Homo sapiens GFM1, Elongation factor G, mitochondrial [Q96RP9] (entries 1 to 231 of 927)

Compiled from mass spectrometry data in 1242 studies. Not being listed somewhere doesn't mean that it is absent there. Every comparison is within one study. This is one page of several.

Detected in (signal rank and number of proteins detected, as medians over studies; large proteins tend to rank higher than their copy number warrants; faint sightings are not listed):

- KYSE-270 cells	rank 160 of 8300 (1 study)
- JJN-3 cells	rank 330 of 8400 (1 study)
- low-grade serous ovarian cancer cells	rank 210 of 3400 (1 study)
- PEO1 cells	rank 310 of 6300 (1 study)
- cervical squamous cell carcinoma cells	rank 330 of 6300 (1 study)
- SU.86.86 cells	rank 370 of 7900 (1 study)
- osteosarcoma cells	rank 350 of 7100 (1 study)
- KMS-34 cells	rank 280 of 4700 (1 study)
- OCI-Ly1 cells	rank 380 of 7900 (1 study)
- TT cells	rank 400 of 8100 (1 study)
- MCF7 and T47D cells	rank 400 of 7400 (1 study)
- N/TERT-1 keratinocytes	rank 390 of 6900 (1 study)
- SNU-C5 cells (Homo sapiens with Escherichia coli)	rank 450 of 9100 (1 study)
- NCI-H929 cells	rank 460 of 8500 (1 study)
- SW1990 cells	rank 430 of 7000 (1 study)
- Calu-3 cells	rank 450 of 7400 (2 studies, 200 to 700)
- SNU-C5 cells	rank 470 of 8000 (1 study)
- VM-Cub-1 cells	rank 270 of 2400 (1 study)
- RT-112 cells	rank 290 of 2600 (1 study)
- GSC456 glioblastoma stem cells	rank 480 of 7000 (1 study)
- proximal tubular epithelial cells	rank 460 of 6400 (1 study)
- RC-K8 cells	rank 520 of 7800 (1 study)
- 1321N1 cells	rank 620 of 11000 (1 study)
- fibroblasts (Homo sapiens with Human betaherpesvirus 5)	rank 490 of 6900 (1 study)
- A549-hACE2 cells	rank 490 of 6700 (1 study)
- SF188 cells	rank 320 of 2800 (1 study)
- umbilical vein endothelial cells	rank 450 of 5600 (4 studies, 140 to 1800)
- kidney tubulointerstitium	rank 500 of 6800 (1 study)
- A549-hACE2 cells (Homo sapiens with Severe acute respiratory syndrome coronavirus 2)	rank 500 of 6700 (1 study)
- lung microvascular endothelial cells	rank 420 of 4600 (1 study)
- Calu-3 cells (Homo sapiens with Severe acute respiratory syndrome coronavirus 2)	rank 530 of 7400 (4 studies, 300 to 1000)
- OMM2.3 cells	rank 360 of 3300 (1 study)
- SW1463 cells	rank 590 of 8600 (1 study)
- oocytes	rank 280 of 1900 (1 study)
- lymphoma cell lines	rank 620 of 9100 (1 study)
- SK-MEL-28 cells	rank 570 of 7000 (2 studies, 520 to 620)
- MDA-MB-435 cells	rank 310 of 2000 (1 study)
- RPMI-8226 cells	rank 480 of 4900 (3 studies, 340 to 810)
- cancer cell lines	rank 580 of 6900 (2 studies, 240 to 910)
- K029A cells	rank 560 of 6600 (1 study)
- 451Lu cells	rank 440 of 4000 (1 study)
- LS1034 cells	rank 620 of 7900 (1 study)
- Hep3B2.1-7 cells	rank 570 of 6600 (1 study)
- Hs 578T cells	rank 540 of 5600 (2 studies, 400 to 670)
- Huh7 cells (Homo sapiens with Severe acute respiratory syndrome coronavirus 2)	rank 560 of 5900 (2 studies, 380 to 730)
- giant cell tumor of bone cells	rank 610 of 7000 (1 study)
- HCCLM3 cells	rank 570 of 5800 (1 study)
- bladder cancer cell lines	rank 520 of 4900 (1 study)
- T47D cells	rank 490 of 4300 (8 studies, middle half 460 to 700)
- mammary epithelial and breast cancer cell lines	rank 490 of 4300 (1 study)
- gastric cancer cell lines	rank 660 of 7500 (1 study)
- KM12L4a cells	rank 570 of 5600 (1 study)
- HaCaT cells (Homo sapiens with Human alphaherpesvirus 1)	rank 580 of 5800 (1 study)
- SiHa cells (Homo sapiens with Human papillomavirus type 16)	rank 480 of 3900 (1 study)
- 293T cells (Homo sapiens with Severe acute respiratory syndrome coronavirus 2)	rank 670 of 7600 (1 study)
- CHME3 cells	rank 470 of 3800 (1 study)
- cultured cancer cells	rank 700 of 8300 (1 study)
- SK-BR-3 cells	rank 580 of 5600 (3 studies, 420 to 2000)
- WM239A cells	rank 670 of 7200 (1 study)
- Huh7 cells (Homo sapiens with MERS coronavirus)	rank 660 of 6900 (1 study)
- LNCaP cells	rank 570 of 5000 (8 studies, middle half 480 to 730)
- pancreatic cancer cells	rank 640 of 6300 (3 studies, 580 to 1700)
- NALM-6 cells	rank 740 of 8100 (1 study)
- NIH:OVCAR-3 cells	rank 580 of 4900 (1 study)
- Huh7 cells (Homo sapiens with SARS coronavirus)	rank 660 of 6500 (1 study)
- SK-MEL-2 cells	rank 670 of 6600 (1 study)
- SK-N-SH cells (Homo sapiens with Severe acute respiratory syndrome coronavirus 2)	rank 570 of 4600 (1 study)
- GP2d cells	rank 680 of 6200 (1 study)
- LNCaP AI cells	rank 710 of 6700 (1 study)
- A673 cells	rank 660 of 5900 (2 studies, 520 to 800)
- neuroblastoma cells	rank 530 of 3800 (1 study)
- ovarian clear cell carcinoma cells	rank 690 of 6100 (1 study)
- HPAC cells	rank 690 of 6100 (1 study)
- stem cell-derived cerebral organoids	rank 660 of 5600 (1 study)
- pleura	rank 660 of 5500 (1 study)
- Panc 10.05 cells	rank 670 of 5500 (1 study)
- A549 cells (Homo sapiens with Simian adenovirus Y25 with Severe acute respiratory syndrome coronavirus 2)	rank 720 of 6400 (1 study)
- BT-474 cells	rank 700 of 5800 (4 studies, 230 to 1200)
- SW1710 cells	rank 460 of 2500 (1 study)
- right atrial appendage	rank 580 of 3900 (1 study)
- patient-derived tumoroids	rank 750 of 6600 (1 study)
- CHLA-266 cells	rank 490 of 2700 (1 study)
- LS180 cells	rank 970 of 11000 (1 study)
- A549 cells (Homo sapiens with Human adenovirus C serotype 5)	rank 710 of 5600 (1 study)
- OVSAHO cells	rank 680 of 5000 (1 study)
- HLE-B3 cells	rank 650 of 4600 (1 study)
- COR-L24 cells	rank 900 of 8500 (1 study)
- BT-20 cells	rank 760 of 6000 (2 studies, 280 to 1200)
- SIG-M5 cells	rank 750 of 5800 (1 study)
- testis	rank 750 of 5700 (1 study)
- MM.1S cells	rank 740 of 5600 (8 studies, middle half 520 to 890)
- pancreatic neuroendocrine neoplasm	rank 830 of 7000 (1 study)
- BE(2)-C cells	rank 730 of 5400 (2 studies, 390 to 1100)
- HK-2 cells	rank 680 of 4600 (2 studies, 480 to 880)
- SCC-25 cells	rank 570 of 3300 (1 study)
- Caco-2 cells (Homo sapiens with Severe acute respiratory syndrome coronavirus 2)	rank 710 of 5100 (4 studies, 560 to 800)
- SNU-423 cells	rank 810 of 6600 (1 study)
- UPMM3 cells	rank 570 of 3200 (1 study)
- TEX cells	rank 830 of 6800 (1 study)
- MEL202 R625G-DEG cells	rank 900 of 7900 (1 study)
- urothelial tumor cells	rank 620 of 3700 (1 study)
- endothelial cells	rank 530 of 2700 (2 studies, 430 to 620)
- Merkel cell carcinoma xenograft tumor (Homo sapiens with Mus musculus)	rank 1100 of 11000 (1 study)
- HCC1937 cells	rank 650 of 4100 (1 study)
- 92-1 cells	rank 560 of 2900 (1 study)
- HK-2 cells (Homo sapiens with Severe acute respiratory syndrome coronavirus 2)	rank 680 of 4300 (1 study)
- RH36 cells	rank 680 of 4300 (1 study)
- Flp-In T-REx 293 cells	rank 950 of 8300 (1 study)
- SKM-1 cells	rank 810 of 6000 (1 study)
- 1BR3-hTERT cells	rank 900 of 7400 (1 study)
- U1 cells (Homo sapiens with Human immunodeficiency virus 1)	rank 840 of 6400 (1 study)
- MM6 cells	rank 810 of 5900 (1 study)
- fibroblasts (Homo sapiens with human cytomegalovirus)	rank 860 of 6600 (1 study)
- prostate cancer cells	rank 710 of 4500 (4 studies, 200 to 1300)
- sensorimotor cortex	rank 600 of 3200 (1 study)
- LM3 cells	rank 780 of 5300 (1 study)
- T24 cells	rank 820 of 5700 (3 studies, 770 to 1600)
- THP-1 macrophages (Homo sapiens with Vaccinia virus)	rank 920 of 7200 (1 study)
- BT-549 cells	rank 840 of 5900 (4 studies, 720 to 1400)
- urothelial tumoroids	rank 670 of 3800 (1 study)
- KG-1 cells	rank 850 of 6000 (1 study)
- 293T cells	rank 800 of 5400 (2 studies, 660 to 940)
- HSC-6 cells	rank 620 of 3200 (1 study)
- acute myeloid leukemia cells	rank 720 of 4300 (1 study)
- lymphoblastoid cells	rank 660 of 3600 (2 studies, 580 to 750)
- DU145 cells	rank 870 of 6200 (2 studies, 820 to 920)
- T-ALL cells	rank 960 of 7500 (1 study)
- OCI-AML2 cells	rank 800 of 5200 (2 studies, 710 to 900)
- SH-SY5Y cells	rank 940 of 7100 (15 studies, middle half 680 to 1300)
- UMRC-2 cells	rank 550 of 2400 (1 study)
- KURAMOCHI cells	rank 800 of 5100 (1 study)
- SUM159PT cells	rank 840 of 5600 (6 studies, 700 to 1700)
- NCI-H660 cells	rank 1100 of 9500 (1 study)
- low-grade serous ovarian carcinoma cell lines	rank 840 of 5500 (1 study)
- embryonic stem cells	rank 960 of 7100 (6 studies, 720 to 1600)
- AsPC-1 cells	rank 830 of 5300 (2 studies, 650 to 1000)
- liver spheroids	rank 690 of 3700 (2 studies, 670 to 720)
- kidney tubules	rank 810 of 5000 (1 study)
- SW480 cells	rank 940 of 6700 (8 studies, middle half 670 to 1200)
- NCI-H23 cells	rank 850 of 5400 (2 studies, 320 to 1400)
- AML cells	rank 890 of 5800 (4 studies, 450 to 1700)
- A431 cells	rank 920 of 6200 (4 studies, 330 to 1200)
- HFFF-TERT fibroblasts (Homo sapiens with Human betaherpesvirus 5)	rank 980 of 7000 (2 studies, 550 to 1400)
- NCI-H1568 cells	rank 990 of 7200 (1 study)
- Mono-Mac-6 cells	rank 910 of 6000 (1 study)
- MIA PaCa-2 cells	rank 850 of 5200 (12 studies, middle half 720 to 1100)
- OVCAR-3 cells	rank 1000 of 7300 (3 studies, 640 to 1000)
- CD8+ CAR-T cells	rank 960 of 6400 (1 study)
- A549 cells	rank 950 of 6300 (28 studies, middle half 740 to 1300)
- MCF10A cells	rank 900 of 5600 (9 studies, middle half 720 to 920)
- iPSC-derived neural cells	rank 1100 of 8300 (1 study)
- NUGC-4 cells	rank 580 of 2300 (1 study)
- astrocytes (Homo sapiens with Human immunodeficiency virus 1 with Severe acute respiratory syndrome coronavirus 2)	rank 900 of 5600 (1 study)
- right atrium	rank 880 of 5200 (2 studies, 740 to 1000)
- SD-1 cells	rank 920 of 5700 (1 study)
- naive pluripotent stem cells	rank 800 of 4300 (1 study)
- HL-60 cells	rank 830 of 4600 (6 studies, 400 to 3300)
- HFF-1 cells (Homo sapiens with Human betaherpesvirus 5)	rank 870 of 5100 (1 study)
- WaGa cells (Homo sapiens with Merkel cell polyomavirus)	rank 790 of 4200 (1 study)
- dermal microvascular endothelial cells	rank 1000 of 6700 (2 studies, 540 to 1500)
- HFFF2 cells (Homo sapiens with Human betaherpesvirus 5)	rank 1000 of 6800 (1 study)
- prefrontal cortex	rank 1100 of 8500 (1 study)
- mature monocyte-derived dendritic cells	rank 770 of 3800 (1 study)
- HEL92.1.7 cells	rank 950 of 5800 (1 study)
- A375R cells	rank 940 of 5600 (1 study)
- A549 cells (Homo sapiens with Influenza A virus)	rank 1100 of 7100 (4 studies, 490 to 1400)
- HMC3 cells	rank 1100 of 8100 (2 studies, 1100 to 1200)
- urothelial cells	rank 1100 of 7500 (1 study)
- SW620 cells	rank 1000 of 6500 (5 studies, 800 to 1400)
- occipital artery	rank 820 of 4200 (1 study)
- glioblastoma stem cells	rank 680 of 2900 (2 studies, 540 to 820)
- SET-2 cells	rank 980 of 5900 (1 study)
- OCI-AML5 cells	rank 970 of 5900 (1 study)
- K562 cells	rank 980 of 5900 (23 studies, middle half 780 to 1300)
- left ventricle	rank 900 of 5000 (5 studies, 680 to 1200)
- renal proximal tubular epithelial cells	rank 1100 of 7500 (1 study)
- PL-21 cells	rank 970 of 5700 (1 study)
- HAP1 cells	rank 1100 of 7000 (12 studies, middle half 590 to 1500)
- interventricular septum	rank 950 of 5400 (1 study)
- QBI-293 cells	rank 1100 of 7000 (1 study)
- CaOV3 cells	rank 910 of 5000 (1 study)
- Huh1 cells	rank 980 of 5900 (2 studies, 750 to 1200)
- kidney tubular epithelial cells	rank 1200 of 9200 (1 study)
- pericytes	rank 1000 of 6500 (1 study)
- A549-ACE2 cells (Homo sapiens with Severe acute respiratory syndrome coronavirus 2)	rank 970 of 5700 (3 studies, 340 to 1600)
- urothelial cells (Homo sapiens with BK polyomavirus)	rank 1100 of 7500 (1 study)
- monocyte-derived mature dendritic cells	rank 800 of 3900 (1 study)
- MD55A3 cells	rank 1100 of 7700 (1 study)
- bone marrow mesenchymal stem cells	rank 960 of 5500 (2 studies, 670 to 1200)
- A2780 cells	rank 1000 of 6100 (4 studies, 870 to 1500)
- intestine	rank 660 of 2600 (1 study)
- osteoblasts	rank 1100 of 7100 (1 study)
- valve interstitial cells	rank 1100 of 7600 (1 study)
- NCI-H838 cells	rank 730 of 3100 (1 study)
- ML-2 cells	rank 990 of 5800 (1 study)
- astrocytes (Homo sapiens with Severe acute respiratory syndrome coronavirus 2)	rank 980 of 5600 (1 study)
- OV231 cells	rank 1100 of 7200 (1 study)
- THP-1 cells (Homo sapiens with Semliki Forest virus)	rank 920 of 4900 (1 study)
- HT-29 cells	rank 1100 of 7100 (6 studies, 660 to 1400)
- A549-ACE2 cells	rank 990 of 5700 (3 studies, 270 to 1600)
- H441 cells	rank 1100 of 7600 (3 studies, 930 to 1200)
- SK-N-BE(2) cells (Homo sapiens with Human alphaherpesvirus 3)	rank 980 of 5600 (1 study)
- Panc-1 cells	rank 960 of 5300 (9 studies, middle half 640 to 1200)
- hTERT RPE-1 cells	rank 1100 of 7100 (3 studies, 990 to 3000)
- middle temporal gyrus	rank 750 of 3200 (1 study)
- KM12 cells	rank 980 of 5500 (2 studies, 520 to 1400)
- fibroblasts (Homo sapiens with Murine respirovirus)	rank 1100 of 7300 (1 study)
- luminal progenitor cells	rank 1000 of 5800 (1 study)
- SK-N-BE(2) cells	rank 1100 of 6600 (2 studies, 870 to 1300)
- renal proximal tubular epithelial cells (Homo sapiens with BK polyomavirus)	rank 1200 of 7500 (1 study)
- head and neck squamous cell carcinoma tumor	rank 1300 of 9200 (1 study)
- KM12C cells	rank 1100 of 6800 (1 study)
- melanoma	rank 1200 of 7300 (3 studies, 650 to 2300)
- JHOC-5 cells	rank 1100 of 6900 (2 studies, 1100 to 1200)
- HEK293T cells	rank 990 of 5300 (45 studies, middle half 740 to 1400)
- esophagus	rank 1000 of 5800 (3 studies, 810 to 1800)
- ES-2 cells	rank 950 of 4800 (1 study)
- MFM223 and MDA-MB-231 cells	rank 1100 of 6900 (1 study)
- PLB-985 cells	rank 1100 of 5900 (1 study)
- THP-1 cells	rank 940 of 4600 (18 studies, middle half 750 to 1200)
- colon goblet cells	rank 1100 of 6800 (1 study)
- PSN1 cells	rank 1300 of 8900 (1 study)
- MEG-01 cells	rank 1200 of 7300 (2 studies, 1100 to 1300)
- NCI-H1975 cells	rank 1000 of 5500 (2 studies, 640 to 1400)
- HSMM-C3 cells	rank 890 of 4100 (1 study)
- KG-1a cells	rank 1100 of 6000 (1 study)
- H1299 cells	rank 1200 of 7300 (3 studies, 930 to 1400)
- sputum	rank 710 of 2600 (1 study)
- Huh7 cells	rank 1200 of 7200 (11 studies, middle half 700 to 1500)
- colon organoids	rank 1000 of 5400 (2 studies, 780 to 1300)
- MKL-1 cells (Homo sapiens with Merkel cell polyomavirus)	rank 880 of 3900 (1 study)